## air-2 – Aurora/IPL1-related protein kinase 2, Caenorhabditis elegans [O01427]

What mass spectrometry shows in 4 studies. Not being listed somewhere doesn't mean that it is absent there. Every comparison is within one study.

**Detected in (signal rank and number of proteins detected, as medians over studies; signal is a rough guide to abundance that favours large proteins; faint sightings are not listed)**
  whole organism	#2700 of 4500 (2 studies, 2200 to 3200)

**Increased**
  day 6 vs day 0, wild type [insoluble protein aggregates from Caenorhabditis elegans]: 5× (n=3)
  day 15 vs day 1 of adulthood, wild type [whole adult C. elegans worms]: 2.3× (n=4)

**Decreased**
  daf-2(e1370) vs wild type, both at day 15 of adulthood [whole adult C. elegans worms]: quantified only in WT day 15 (n=4)